Title: Homo sapiens SPATA5L1 (spermatogenesis associated 5 like 1)

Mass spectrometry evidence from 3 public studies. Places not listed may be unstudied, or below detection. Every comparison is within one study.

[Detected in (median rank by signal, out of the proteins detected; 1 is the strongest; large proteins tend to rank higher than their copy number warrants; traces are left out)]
• NALM-6 cells — #2800 of 8100 (1 study)
• brain microvascular endothelial cells — #3600 of 5300 (1 study)

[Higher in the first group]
• human HCT116 cells with auxin-inducible degron-tagged UPF1 | auxin-induced UPF1 depletion (24 h) vs DMSO | 1.8-fold (n=4)